# Uncharacterized protein (PP_3699) in Pseudomonas putida [Q88GM2]

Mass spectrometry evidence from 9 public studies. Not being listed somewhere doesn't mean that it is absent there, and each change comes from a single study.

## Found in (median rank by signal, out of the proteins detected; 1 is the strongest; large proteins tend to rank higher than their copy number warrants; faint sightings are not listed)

• cultured cells [#970 of 2100 (7 studies, 690 to 1600)]

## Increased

• CRISPRi of PP_0813, PP_0814, PP_1769 vs control strain, in Pseudomonas putida KT2440 isoprenol-producing CRISPRi strains: 4.2× (n=3)
• CRISPRi PP_0368+PP_0751+PP_0812+PP_0815 vs control strain, in Pseudomonas putida KT2440 CRISPRi strains engineered for isoprenol production: 3.2× (n=3)
• CRISPRi PP_0368+PP_0751+PP_0813 vs control strain, in Pseudomonas putida KT2440 CRISPRi strains engineered for isoprenol production: 2.1× (n=3)
• CRISPRi PP_0368+PP_0812+PP_0813+PP_0815 vs control strain, in Pseudomonas putida KT2440 CRISPRi strains engineered for isoprenol production: 2.2× (n=3)
• CRISPRi PP_0368+PP_0812+PP_0815+PP_2136 vs control strain, in Pseudomonas putida KT2440 CRISPRi strains engineered for isoprenol production: 2.3× (n=3); this study has 3 more such comparisons
• 0.5 uM PQQ vs DMSO, start-phase culture, in Pseudomonas putida KT2440 cells: 2.5× (n=4)
• 50 uM PQQ vs DMSO, start-phase culture, in Pseudomonas putida KT2440 cells: 2.5× (n=4)

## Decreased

• isoprenol vs no isoprenol, in Pseudomonas putida KT2440 strain HGL0500 cultured in M9 glucose medium: 2.8× (n=3)
• isoprenol vs no isoprenol, in Pseudomonas putida KT2440 strain HGL0640 cultured in M9 glucose medium: 3.7× (n=3)
• acetate vs glucose as carbon source, in Pseudomonas putida KT2440 wild-type strain cultures: quantified only in WT glucose (n=3)
• evolved strain LSM1 vs parental strain JE3692, both in glucose minimal medium, in cells of engineered Pseudomonas putida KT2440 strains: 7.6× (n=4)
• evolved strain LSM1 vs parental strain JE3692, both in high sugar mixture medium, in cells of engineered Pseudomonas putida KT2440 strains: 10× (n=4)
• 24 h vs 8 h in deepwell plates, in Pseudomonas putida KT2440 engineered strain 2595: quantified only in deepwell 8 h (n=3)
• 48 h vs 8 h in deepwell plates, in Pseudomonas putida KT2440 engineered strain 2595: quantified only in deepwell 8 h (n=3)
• 48 h vs 8 h in tubes, in Pseudomonas putida KT2440 engineered strain 2595: quantified only in tube 8 h (n=3)
• acetate vs glucose as sole carbon source, in rhamnolipid-producing Pseudomonas putida JAG1 (KT2440 derivative) cells grown in M9 mineral medium: 1.6× (n=5)

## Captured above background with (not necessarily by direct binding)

• PQQ2 probe vs native PQQ, in Pseudomonas putida KT2440 cells labeled in situ and enriched on streptavidin: quantified only in PQQ2 probe (n=4)
• PQQ4 probe vs native PQQ, in Pseudomonas putida KT2440 cells labeled in situ and enriched on streptavidin: quantified only in PQQ4 probe (n=4)